**SSU72, SSU72 homolog, RNA polymerase II CTD phosphatase, Chlorocebus sabaeus [A0A0D9S8X3]**

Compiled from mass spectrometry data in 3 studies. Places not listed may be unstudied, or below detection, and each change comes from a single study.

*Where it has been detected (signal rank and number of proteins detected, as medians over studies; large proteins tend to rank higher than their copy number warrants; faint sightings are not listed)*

* COS-7 cells — #2500 of 7900 (1 study)
* Vero E6 cells — #2800 of 5100 (2 studies, 1400 to 4200)
* Vero E6 cells (Chlorocebus sabaeus with Severe acute respiratory syndrome coronavirus 2) — #3000 of 5200 (2 studies, 1700 to 4300)